**Peptide methionine sulfoxide reductase MsrA (msrA), Streptomyces coelicolor**

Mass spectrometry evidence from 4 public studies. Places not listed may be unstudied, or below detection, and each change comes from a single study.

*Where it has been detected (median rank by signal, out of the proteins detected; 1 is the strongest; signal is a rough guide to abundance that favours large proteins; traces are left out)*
cultured cells: rank 670 of 1900 (4 studies, 410 to 1300)

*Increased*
mycelium of Streptomyces coelicolor M1152 from batch fermentations | 65 h vs 33 h after inoculation (after vs before phosphate depletion) | 1.8-fold (n=3)
Streptomyces coelicolor colonies grown on SFM agar | strain 2H1I vs wild type | 2.8-fold (n=3)
Streptomyces coelicolor colonies grown on SFM agar | strain 9H1A vs wild type | 2.2-fold (n=3)